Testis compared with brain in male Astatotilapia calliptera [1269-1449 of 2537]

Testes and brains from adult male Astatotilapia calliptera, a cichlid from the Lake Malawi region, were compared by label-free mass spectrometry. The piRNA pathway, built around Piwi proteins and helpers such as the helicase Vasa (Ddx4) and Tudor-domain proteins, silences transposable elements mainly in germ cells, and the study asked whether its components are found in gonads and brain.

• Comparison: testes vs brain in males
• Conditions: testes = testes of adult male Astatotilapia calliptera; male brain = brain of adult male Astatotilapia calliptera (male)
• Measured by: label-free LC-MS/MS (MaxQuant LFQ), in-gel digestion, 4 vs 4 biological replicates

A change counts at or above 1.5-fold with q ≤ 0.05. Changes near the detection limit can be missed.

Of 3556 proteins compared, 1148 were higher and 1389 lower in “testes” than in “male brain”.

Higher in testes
• rpl13a, ribosomal protein L13a [ENSACLP00000024327.1] [3.4×, 4/4 agree, q=0.0006]
• exosc7, exosome component 7 [ENSACLP00000010863.1] [3.4×, 4/4 agree, q=0.002]
• faf2, Fas associated factor family mem [ENSACLP00000003162.1] [3.4×, 4/4 agree, q=0.0002]
• zgc:55262, calpain-1 catalytic subunit [ENSACLP00000022082.1] [3.4×, 4/4 agree, q=0.02]
• hsp90ab1, heat shock protein 90 alph [ENSACLP00000035743.1] [3.4×, 4/4 agree, q=8e-06]
• NCBP1, nuclear cap binding protein subun [ENSACLP00000021893.1] [3.4×, 4/4 agree, q=0.004]
• ada, adenosine deaminase [ENSACLP00000024879.1] [3.4×, 4/4 agree, q=0.003]
• akr1a1b, aldo-keto reductase family [ENSACLP00000040191.1] [3.4×, 4/4 agree, q=0.0002]
• nup50, nucleoporin 50 [ENSACLP00000012193.1] [3.4×, 4/4 agree, q=0.003]
• si:ch211-217a12.1, glutamic--pyruvic [ENSACLP00000033046.1] [3.4×, 4/4 agree, q=0.0003]
• rps19, 40S ribosomal protein S19 [ENSACLP00000041111.1] [3.4×, 4/4 agree, q=3e-05]
• gspt1l, eukaryotic peptide chain rele [ENSACLP00000017128.1] [3.4×, 4/4 agree, q=0.0001]
• mpx, myeloid-specific peroxidase [ENSACLP00000026800.1] [3.4×, 4/4 agree, q=0.005]
• rpl18a, ribosomal protein L18a [ENSACLP00000012381.1] [3.4×, 4/4 agree, q=0.004]
• PHB2, prohibitin-2-like [ENSACLP00000034228.1] [3.4×, 4/4 agree, q=3e-05]
• ptges3a, prostaglandin E synthase 3 [ENSACLP00000004857.1] [3.3×, 4/4 agree, q=5e-05]
• stat1a, signal transducer and activat [ENSACLP00000019938.1] [3.3×, 4/4 agree, q=0.001]
• prpf39, pre-mRNA processing factor 39 [ENSACLP00000000411.1] [3.3×, 4/4 agree, q=9e-05]
• mff, mitochondrial fission factor [ENSACLP00000007766.1] [3.3×, 4/4 agree, q=0.0001]
• si:ch211-175m2.5, uncharacterized LOC [ENSACLP00000021673.1] [3.3×, 4/4 agree, q=0.0004]
• sae1, SUMO1 activating enzyme subunit [ENSACLP00000025657.1] [3.3×, 4/4 agree, q=6e-05]
• galm, galactose mutarotase [ENSACLP00000010664.1] [3.3×, 4/4 agree, q=5e-05]
• m6pr, mannose-6-phosphate receptor, c [ENSACLP00000034282.1] [3.3×, 4/4 agree, q=0.002]
• akt2l, AKT serine/threonine kinase 2 [ENSACLP00000035752.1] [3.3×, 4/4 agree, q=0.0002]
• hdac10, histone deacetylase 10 [ENSACLP00000039474.1] [3.3×, 4/4 agree, q=9e-05]
• rpn1, ribophorin I [ENSACLP00000027670.1] [3.3×, 4/4 agree, q=2e-05]
• tars1, threonyl-tRNA synthetase 1 [ENSACLP00000027409.1] [3.3×, 4/4 agree, q=8e-05]
• tmed7, transmembrane emp24 domain-co [ENSACLP00000025876.1] [3.3×, 4/4 agree, q=4e-05]
• glud1b, glutamate dehydrogenase, mitoch [ENSACLP00000001767.1] [3.3×, 4/4 agree, q=3e-06]
• si:ch73-12o23.1, lysosomal alpha-gluco [ENSACLP00000008406.1] [3.3×, 4/4 agree, q=0.0003]
• ALDH18A1, delta-1-pyrroline-5-carboxyl [ENSACLP00000032797.1] [3.3×, 4/4 agree, q=0.003]
• erp44, endoplasmic reticulum protein [ENSACLP00000010924.1] [3.2×, 4/4 agree, q=5e-05]
• urod, uroporphyrinogen decarboxylase [ENSACLP00000031874.1] [3.2×, 4/4 agree, q=0.004]
• snrpa1, small nuclear ribonucleoprotein p [ENSACLP00000000023.1] [3.2×, 4/4 agree, q=4e-05]
• hyi, hydroxypyruvate isomerase (putat [ENSACLP00000005078.1] [3.2×, 4/4 agree, q=0.008]
• ENSACLP00000039154.1, emerin [3.2×, 4/4 agree, q=0.001]
• ssr4, signal sequence receptor, delta [ENSACLP00000005832.1] [3.2×, 4/4 agree, q=0.0009]
• pdia3, protein disulfide isomerase fam [ENSACLP00000034520.1] [3.2×, 4/4 agree, q=2e-05]
• kars1, lysyl-tRNA synthetase 1 [ENSACLP00000002339.1] [3.2×, 4/4 agree, q=9e-06]
• me2, malic enzyme 2 [ENSACLP00000024714.1] [3.2×, 4/4 agree, q=6e-05]
• adrm1, adhesion regulating molecule 1 [ENSACLP00000012883.1] [3.2×, 4/4 agree, q=0.0005]
• chid1, chitinase domain containing 1 [ENSACLP00000020742.1] [3.2×, 4/4 agree, q=0.0001]
• ENSACLP00000001597.1 [3.2×, 4/4 agree, q=0.002]
• usp11, ubiquitin specific peptidase 11 [ENSACLP00000015548.1] [3.2×, 4/4 agree, q=0.008]
• ENSACLP00000034837.1 [3.2×, 4/4 agree, q=0.005]
• amt, aminomethyltransferase [ENSACLP00000028962.1] [3.1×, 4/4 agree, q=0.0003]
• cox6b2, cytochrome c oxidase subunit [ENSACLP00000033776.1] [3.1×, 4/4 agree, q=0.0002]
• tcn2, transcobalamin-2-like [ENSACLP00000036994.1] [3.1×, 4/4 agree, q=0.03]
• rps10, ribosomal protein S10 [ENSACLP00000001045.1] [3.1×, 4/4 agree, q=2e-05]
• psma6a, proteasome subunit alpha typ [ENSACLP00000036828.1] [3.1×, 4/4 agree, q=6e-05]
• ufd1l, ubiquitin recognition factor [ENSACLP00000016358.1] [3.1×, 4/4 agree, q=7e-05]
• tsnax, translin-associated factor X [ENSACLP00000034333.1] [3.1×, 4/4 agree, q=3e-05]
• ran, RAN, member RAS oncogene family [ENSACLP00000020703.1] [3.1×, 4/4 agree, q=2e-06]
• WDR77, WD repeat domain 77 [ENSACLP00000034205.1] [3.1×, 4/4 agree, q=0.0006]
• IMPA1, inositol monophosphatase 1-lik [ENSACLP00000008757.1] [3.1×, 4/4 agree, q=0.0001]
• clgn, calnexin-like [ENSACLP00000016814.1] [3.1×, 4/4 agree, q=4e-05]
• psmg2, proteasome assembly chaperone [ENSACLP00000021385.1] [3.1×, 4/4 agree, q=0.0002]
• uchl1, ubiquitin C-terminal hydrolase [ENSACLP00000039099.1] [3.1×, 4/4 agree, q=0.0006]

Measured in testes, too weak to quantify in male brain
• adnpb, dolichyl-phosphate mannosyltr [ENSACLP00000010828.1] [4/4 replicates]
• ENSACLP00000007553.1, SWI/SNF related, matrix associated, actin depen [4/4 replicates]
• mcfd2, multiple coagulation factor defi [ENSACLP00000024906.1] [4/4 replicates]
• CTSS, cathepsin S [ENSACLP00000006350.1] [4/4 replicates]
• ecm1b, extracellular matrix protein 1 [ENSACLP00000026063.1] [4/4 replicates]
• rbm10, RNA-binding protein 10-like [ENSACLP00000012927.1] [4/4 replicates]
• tpm4a, tropomyosin 4 [ENSACLP00000003070.1] [4/4 replicates]

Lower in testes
• glsa, glutaminase kidney isoform, mi [ENSACLP00000020169.1] [3.8×, 4/4 agree, q=0.0001]
• pdk1, pyruvate dehydrogenase kinase [ENSACLP00000014253.1] [3.8×, 4/4 agree, q=1e-05]
• cdk5, cyclin dependent kinase 5 [ENSACLP00000026138.1] [3.8×, 4/4 agree, q=5e-05]
• pdhx, pyruvate dehydrogenase complex, [ENSACLP00000001017.1] [3.7×, 4/4 agree, q=8e-05]
• ndufa9a, NADH:ubiquinone oxidoreducta [ENSACLP00000014034.1] [3.7×, 4/4 agree, q=0.0002]
• acsl3b, long-chain-fatty-acid--CoA li [ENSACLP00000040488.1] [3.7×, 4/4 agree, q=7e-05]
• oxct1a, 3-oxoacid CoA-transferase 1 [ENSACLP00000021754.1] [3.7×, 4/4 agree, q=0.0001]
• ndufs7, NADH:ubiquinone oxidoreducta [ENSACLP00000034451.1] [3.7×, 4/4 agree, q=9e-05]
• hip1, huntingtin interacting protein [ENSACLP00000010412.1] [3.7×, 4/4 agree, q=7e-05]
• slc25a5, ADP/ATP translocase 2 [ENSACLP00000026332.1] [3.6×, 4/4 agree, q=5e-06]
• atxn10, ataxin 10 [ENSACLP00000005435.1] [3.6×, 4/4 agree, q=0.001]
• TNS1, tensin 1 [ENSACLP00000013344.1] [3.6×, 4/4 agree, q=0.03]
• ENSACLP00000018572.1, capping actin protein of muscle Z-line subunit al [3.6×, 4/4 agree, q=9e-05]
• pcmt, protein-L-isoaspartate (D-aspa [ENSACLP00000040518.1] [3.6×, 4/4 agree, q=4e-05]
• rp2, RP2 activator of ARL3 GTPase [ENSACLP00000029966.1] [3.6×, 4/4 agree, q=0.0007]
• arfip2a, arfaptin-2-like [ENSACLP00000037000.1] [3.6×, 2/2 agree, q=0.0003]
• nat16, N-acetyltransferase 16 (putative [ENSACLP00000020478.1] [3.6×, 2/2 agree, q=0.007]
• auh, AU RNA binding protein/enoyl-CoA [ENSACLP00000033980.1] [3.5×, 4/4 agree, q=0.001]
• csnk2b, casein kinase II subunit beta [ENSACLP00000010603.1] [3.5×, 4/4 agree, q=0.0003]
• cox6a1, cytochrome c oxidase subunit 6A [ENSACLP00000000348.1] [3.5×, 4/4 agree, q=1e-05]
• comtb, catechol-O-methyltransferase [ENSACLP00000031656.1] [3.5×, 4/4 agree, q=0.0004]
• uqcrh, ubiquinol-cytochrome c reductas [ENSACLP00000035931.1] [3.5×, 3/3 agree, q=6e-05]
• AHCYL2, adenosylhomocysteinase like [ENSACLP00000004917.1] [3.5×, 4/4 agree, q=0.0002]
• ppp2r2d, protein phosphatase 2 regul [ENSACLP00000024251.1] [3.4×, 4/4 agree, q=3e-05]
• ndufs3, NADH:ubiquinone oxidoreductase c [ENSACLP00000012799.1] [3.4×, 4/4 agree, q=0.0003]
• uqcrc1, cytochrome b-c1 complex subuni [ENSACLP00000027853.1] [3.4×, 4/4 agree, q=0.0001]
• ndufs4, NADH:ubiquinone oxidoreducta [ENSACLP00000013370.1] [3.4×, 4/4 agree, q=8e-05]
• ENSACLP00000017245.1 [3.4×, 2/2 agree, q=0.02]
• tars3, threonine--tRNA ligase, cytopl [ENSACLP00000027394.1] [3.4×, 4/4 agree, q=8e-05]
• gsk3ab, glycogen synthase kinase-3 al [ENSACLP00000038681.1] [3.4×, 4/4 agree, q=6e-05]
• lypla2, lysophospholipase 2 [ENSACLP00000033031.1] [3.4×, 4/4 agree, q=1e-05]
• agfg1a, arf-GAP domain and FG repeat- [ENSACLP00000007898.1] [3.4×, 4/4 agree, q=0.0003]
• ENSACLP00000003058.1 [3.4×, 4/4 agree, q=0.004]
• mtch2, mitochondrial carrier 2 [ENSACLP00000000017.1] [3.3×, 4/4 agree, q=0.0001]
• efr3bb, protein EFR3 homolog B [ENSACLP00000022570.1] [3.3×, 2/2 agree, q=0.01]
• nudt14, nudix hydrolase 14 [ENSACLP00000040049.1] [3.3×, 4/4 agree, q=3e-05]
• ago4, protein argonaute-4 [ENSACLP00000007683.1] [3.3×, 4/4 agree, q=9e-05]
• arhgap35b, rho GTPase-activating pro [ENSACLP00000017111.1] [3.3×, 2/2 agree, q=0.002]
• EML4, EMAP like 4 [ENSACLP00000012022.1] [3.3×, 4/4 agree, q=4e-05]
• tiprl, TOR signaling pathway regulator [ENSACLP00000036477.1] [3.3×, 2/2 agree, q=0.0007]
• pnpo, pyridoxamine 5-phosphate oxidase [ENSACLP00000035560.1] [3.2×, 2/2 agree, q=0.002]
• ache, acetylcholinesterase [ENSACLP00000023018.1] [3.2×, 2/2 agree, q=0.0009]
• ndufs2, NADH:ubiquinone oxidoreductase c [ENSACLP00000016267.1] [3.2×, 4/4 agree, q=0.0003]
• ENSACLP00000033222.1 [3.2×, 4/4 agree, q=0.0009]
• tln2a, talin 2 [ENSACLP00000019524.1] [3.2×, 4/4 agree, q=0.03]
• CKMT1A, creatine kinase U-type, mitoch [ENSACLP00000034426.1] [3.2×, 4/4 agree, q=3e-05]
• braf, B-Raf proto-oncogene, serine/t [ENSACLP00000019947.1] [3.2×, 2/2 agree, q=0.005]
• oxsr1b, serine/threonine-protein kinas [ENSACLP00000040555.1] [3.2×, 4/4 agree, q=4e-05]
• msra, methionine sulfoxide reductase [ENSACLP00000003135.1] [3.2×, 3/3 agree, q=0.0003]
• NDUFA13, NADH:ubiquinone oxidoreducta [ENSACLP00000003033.1] [3.2×, 4/4 agree, q=0.0003]
• ampd2a, AMP deaminase 2-like [ENSACLP00000034035.1] [3.2×, 4/4 agree, q=0.0004]
• tmem35, transmembrane protein 35A [ENSACLP00000001004.1] [3.2×, 3/3 agree, q=0.0003]
• map2k6, dual specificity mitogen-activat [ENSACLP00000031168.1] [3.2×, 3/3 agree, q=0.001]
• ERC1, ELKS/Rab6-interacting/CAST fami [ENSACLP00000039277.1] [3.2×, 3/3 agree, q=0.02]
• tpi1b, triosephosphate isomerase B [ENSACLP00000036453.1] [3.2×, 4/4 agree, q=6e-06]
• fasn, fatty acid synthase [ENSACLP00000037597.1] [3.1×, 4/4 agree, q=3e-05]
• ndufa12, NADH:ubiquinone oxidoreduct [ENSACLP00000023035.1] [3.1×, 3/3 agree, q=0.0003]
• ric8b, RIC8 guanine nucleotide exchan [ENSACLP00000040380.1] [3.1×, 4/4 agree, q=2e-05]

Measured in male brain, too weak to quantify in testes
• cryaba, alpha-crystallin A chain-lik [ENSACLP00000040674.1] [4/4 replicates]
• neo1b, neogenin 1b [ENSACLP00000019899.1] [4/4 replicates]
• adam10b, disintegrin and metalloprote [ENSACLP00000013400.1] [4/4 replicates]
• ENSACLP00000034764.1 [4/4 replicates]
• syngap1b, synaptic Ras GTPase activat [ENSACLP00000013559.1] [4/4 replicates]
• cntnap3, contactin-associated protein- [ENSACLP00000003244.1] [4/4 replicates]
• rap1gap2a, RAP1 GTPase activating pro [ENSACLP00000013357.1] [4/4 replicates]
• scn1bb, sodium voltage-gated channel be [ENSACLP00000002645.1] [4/4 replicates]
• INPP5A, inositol polyphosphate-5-phosph [ENSACLP00000025492.1] [4/4 replicates]
• rab42a, RAB42, member RAS oncogene fa [ENSACLP00000010959.1] [4/4 replicates]
• sv2bb, synaptic vesicle glycoprotein 2 [ENSACLP00000024439.1] [4/4 replicates]
• tppp3, tubulin polymerization-promoti [ENSACLP00000035684.1] [4/4 replicates]
• entpd2b, ectonucleoside triphosphate d [ENSACLP00000040394.1] [4/4 replicates]
• nbeaa, neurobeachin a [ENSACLP00000004932.1] [4/4 replicates]
• CSDC2, cold shock domain-containing pr [ENSACLP00000028425.1] [4/4 replicates]
• atp8a2, ATPase phospholipid transporti [ENSACLP00000039527.1] [4/4 replicates]
• clstn1, calsyntenin 1 [ENSACLP00000038428.1] [4/4 replicates]
• abi1b, abl-interactor 1b [ENSACLP00000022999.1] [4/4 replicates]
• nt5c1ab, cytosolic 5-nucleotidase 1A [ENSACLP00000006301.1] [4/4 replicates]
• dclk2b, serine/threonine-protein [ENSACLP00000017243.1] [4/4 replicates]
• otofa, otoferlin a [ENSACLP00000030612.1] [4/4 replicates]
• TENM1, teneurin transmembrane protein [ENSACLP00000036082.1] [4/4 replicates]
• caskb, peripheral plasma membrane pr [ENSACLP00000041213.1] [4/4 replicates]
• abcb4, ATP-binding cassette, sub-fam [ENSACLP00000025203.1] [4/4 replicates]
• iqsec3a, IQ motif and Sec7 domain Ar [ENSACLP00000035479.1] [4/4 replicates]
• dnajc11b, DnaJ heat shock protein fami [ENSACLP00000013004.1] [4/4 replicates]
• necap1, adaptin ear-binding coat-associ [ENSACLP00000024865.1] [4/4 replicates]
• fgfbp3, fibroblast growth factor bin [ENSACLP00000002215.1] [4/4 replicates]
• pam, peptidylglycine alpha-amidating mon [ENSACLP00000023384.1] [4/4 replicates]
• DIRAS1, GTP-binding protein Di-Ras1-l [ENSACLP00000003938.1] [4/4 replicates]
• SNAP25, synaptosomal-associated prote [ENSACLP00000028386.1] [4/4 replicates]
• plxna2, plexin-A2-like [ENSACLP00000033362.1] [4/4 replicates]
• plcd3a, phospholipase C delta 3 [ENSACLP00000000828.1] [4/4 replicates]
• hapln1b, hyaluronan and proteoglycan lin [ENSACLP00000012375.1] [4/4 replicates]
• anks1b, ankyrin repeat and sterile al [ENSACLP00000032652.1] [4/4 replicates]
• fibcd1, fibrinogen C domain containin [ENSACLP00000041120.1] [4/4 replicates]
• pgbd5, piggyBac transposable element [ENSACLP00000026139.1] [4/4 replicates]
• si:ch211-234h8.7, monocarboxylate tran [ENSACLP00000006356.1] [4/4 replicates]
• CRACD, capping protein inhibiting regu [ENSACLP00000022423.1] [4/4 replicates]
• SCN8A, sodium channel, voltage gated, [ENSACLP00000004652.1] [4/4 replicates]
• fgf12b, fibroblast growth factor 12 [ENSACLP00000017723.1] [4/4 replicates]
• kcnj10a, potassium inwardly rectifying [ENSACLP00000006689.1] [4/4 replicates]
• ENSACLP00000014325.1 [4/4 replicates]
• SYNPR, synaptoporin [ENSACLP00000019392.1] [4/4 replicates]
• dpp6b, dipeptidyl aminopeptidase-like [ENSACLP00000033462.1] [4/4 replicates]
• pnp6, purine nucleoside phosphorylase- [ENSACLP00000032154.1] [4/4 replicates]
• tbc1d10b, TBC1 domain family member 10B [ENSACLP00000036461.1] [4/4 replicates]
• SV2C, synaptic vesicle glycoprotein 2C [ENSACLP00000038329.1] [4/4 replicates]
• sgtb, small glutamine-rich tetratricop [ENSACLP00000039857.1] [4/4 replicates]
• cadm2b, cell adhesion molecule 2 [ENSACLP00000036366.1] [4/4 replicates]
• prkcba, protein kinase C beta type-li [ENSACLP00000000632.1] [4/4 replicates]
• camk1da, calcium/calmodulin dependent [ENSACLP00000006567.1] [4/4 replicates]
• cpne4a, copine 4 [ENSACLP00000019421.1] [4/4 replicates]
• mlc1, modulator of VRAC current 1 [ENSACLP00000006641.1] [4/4 replicates]
• evla, ena/VASP-like protein [ENSACLP00000029354.1] [4/4 replicates]
• tenm4, teneurin transmembrane protein [ENSACLP00000034632.1] [4/4 replicates]
• ENSACLP00000020513.1, calcium/calmodulin-dependent 3,5-cyclic nucleo [4/4 replicates]
• ptprsa, receptor-type tyrosine-prote [ENSACLP00000005245.1] [4/4 replicates]